Mus musculus Cenpt (Centromere protein T)

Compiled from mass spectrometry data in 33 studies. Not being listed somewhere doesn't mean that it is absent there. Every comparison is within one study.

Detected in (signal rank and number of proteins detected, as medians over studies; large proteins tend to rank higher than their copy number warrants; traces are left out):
* spleen — #3300 of 8300 (2 studies, 580 to 6000)
* induced regulatory T cells — #2400 of 3800 (1 study)
* pluripotent stem cells — #3400 of 7000 (1 study)
* embryonic stem cells — #4200 of 6800 (7 studies, 2000 to 5100)
* hepatoma cells — #4800 of 8600 (1 study)
* spermatocytes — #4500 of 7000 (1 study)
* primary neurons — #5300 of 9200 (1 study)
* CD8+ T cells — #5000 of 7400 (4 studies, 4300 to 5200)
* T cells — #5100 of 7400 (1 study)

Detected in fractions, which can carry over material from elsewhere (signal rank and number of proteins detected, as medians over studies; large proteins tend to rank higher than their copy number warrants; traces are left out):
* pluripotent stem cells, chromatin — #1000 of 5600 (1 study)
* embryonic stem cells, chromatin — #1600 of 6100 (2 studies, 960 to 2300)

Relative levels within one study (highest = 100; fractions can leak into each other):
* fractions of neural stem cells: nucleus 100, whole 23, cytosol 15

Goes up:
* B cells purified from lymph nodes of adult C57BL/6 mice; anti-CD40 + IL-4 (40 h) vs naive: 18x (n=3)
* B cells purified from lymph nodes of adult C57BL/6 mice; anti-IgM + anti-CD40 + IL-4 (40 h) vs naive: 5.7x (n=3)
* B cells purified from lymph nodes of adult C57BL/6 mice; anti-IgM + IL-4 (40 h) vs naive: 19x (n=3)
* liver of mice; liver-specific Lonp1 knockout vs wild type: 1.6x (n=3)

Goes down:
* primary B cells from mouse lymph nodes, activated in culture; rapamycin vs no rapamycin, both with anti-IgM + anti-CD40 + IL-4: quantified only in IgM+CD40+IL-4 (n=3)
* splenic CD23+ B cells from mice, purified and stimulated in vitro; TLR9 ligand added vs none, in wild-type B cells stimulated with anti-IgM and anti-CD40: 1.3x (n=4)
* splenic CD23+ B cells from mice, purified and stimulated in vitro; TLR9 ligand added vs none, in Rock1 knockout B cells stimulated with anti-IgM and anti-CD40: 1.3x (n=4)
* primary CD4+ T cells from mice transduced with a Foxk1 vector vs primary CD4+ T cells from mice transduced with an empty vector; FOXK1 overexpression vs empty vector, non-stimulated: 1.5x (n=4)
* mouse embryonic stem cells (E14TG2a) differentiated towards epiblast-like cells; 48 h of epiblast-like cell induction vs untreated: 1.9x (n=4)
* mouse embryonic stem cells (E14TG2a) differentiated towards epiblast-like cells; 72 h of epiblast-like cell induction vs untreated: 1.8x (n=4)
* mouse EPP2 pancreatic cancer cells with doxycycline-induced Cas9; Ctu1 knockout vs control, both with 50 nM rapamycin: 1.7x (n=5)
* mouse EPP2 pancreatic cancer cells with doxycycline-induced Cas9; Elp3 knockout vs control, both with 50 nM rapamycin: 1.6x (n=5)
* mouse EPP2 pancreatic cancer cells with doxycycline-induced Cas9; 50 nM rapamycin (40 h) vs DMSO in Elp3 knockout cells: 1.8x (n=5)
* Lin-negative leukemia stem cells sorted from spleens of leukemic mice; Slc6a6 (TauT) knockout vs wild type: 1.7x (n=5)
* cultured primary mouse mast cells; IgE, IL-4 and IL-33 vs untreated: 1.5x (n=4)
* spleen of C57BL/6J mice; 4 weeks vs 1 week of age: 1.6x (n=10)

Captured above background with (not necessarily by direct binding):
* mitotic lysate pellet of metaphase-arrested mouse E14Tg2a embryonic stem cells; flow-sorted mitotic chromosomes vs mitotic lysate pellet: 5x (n=3)

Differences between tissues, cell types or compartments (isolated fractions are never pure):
* mouse neural stem cells; nucleus vs whole cell input: 4.5x higher (n=4)
* mouse neural stem cells; nucleus vs cytosol: 6.2x higher (n=4)

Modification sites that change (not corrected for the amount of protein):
* S276 phosphorylation (Q3TJM4): mouse Ba/F3 pro-B cells expressing JAK2; ruxolitinib and EPO vs EPO alone, wild-type JAK2: 1.7x lower (n=4)
* S279 phosphorylation (Q3TJM4): mouse NMuMG mammary epithelial cells stably expressing the indicated construct; Fgfr2 lacking exon 18 overexpression vs GFP: 1.5x lower (n=4)
* S313 phosphorylation (Q3TJM4): mouse embryonic stem cells grown in SILAC medium; etoposide (0.5 µM, 4 h) vs untreated: 1.7x lower (n=2)